## Succinate dehydrogenase [ubiquinone] flavoprotein subunit, mitochondrial (SDHA) in Bos taurus

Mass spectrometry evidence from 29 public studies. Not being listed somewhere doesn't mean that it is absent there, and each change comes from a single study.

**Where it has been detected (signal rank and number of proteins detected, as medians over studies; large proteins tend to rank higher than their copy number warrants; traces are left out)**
- kidney	#82 of 5200 (1 study)
- rumen epithelium	#170 of 3000 (1 study)
- liver	#87 of 720 (1 study)
- sperm	#170 of 1700 (3 studies, 150 to 200)
- arcuate nucleus	#390 of 4300 (1 study)
- endometrial epithelial cells	#260 of 1700 (1 study)
- anterior pituitary	#400 of 3800 (1 study)
- cerebral cortex	#250 of 1200 (1 study)
- corpus luteum	#310 of 1700 (1 study)
- cumulus cells	#360 of 2100 (1 study)
- longissimus thoracis muscle	#200 of 600 (1 study)
- blastocyst	#400 of 2200 (2 studies, 310 to 490)
- testis	#580 of 4400 (1 study)
- skeletal muscle	#280 of 940 (1 study)
- MDBK cells	#630 of 3100 (1 study)
- MDBK cells (Bos taurus with Caprine alphaherpesvirus 1)	#650 of 3100 (1 study)
- embryo	#480 of 1700 (1 study)
- myoblasts	#870 of 4800 (1 study)
- milk somatic cells	#530 of 1500 (1 study)
- granulosa cells	#900 of 4100 (1 study)
- oocytes	#440 of 840 (1 study)
- rumen wall	#390 of 560 (1 study)
- submandibular gland	#1000 of 3100 (1 study)
- 4-6 cell embryo	#750 of 1600 (1 study)
- 8-12 cell embryo	#760 of 1600 (1 study)
- Brie cheese (microbial community with Bos taurus)	#900 of 1400 (1 study)

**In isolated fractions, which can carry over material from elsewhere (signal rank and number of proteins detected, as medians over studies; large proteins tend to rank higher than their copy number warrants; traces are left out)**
- heart, mitochondria	#45 of 3500 (1 study)
- rod outer segments, membranes	#380 of 2900 (1 study)
- liver, membranes	#240 of 1000 (1 study)
- endometrium, decellularized extracellular matrix	#420 of 1900 (1 study)
- ovarian medulla, decellularized extracellular matrix	#480 of 2200 (1 study)
- oviduct, decellularized extracellular matrix	#520 of 2500 (1 study)
- ovarian cortex, decellularized extracellular matrix	#470 of 1900 (1 study)

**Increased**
- corpus luteum of German Fleckvieh dairy cows | pregnancy month 1-2 vs estrous cycle day 8-12 | 1.7x (n=8)
- primary bovine myoblast lines derived from skeletal muscle and expanded in culture | conventional differentiation medium vs undifferentiated myoblasts in myoblast medium | 1.4x (n=2)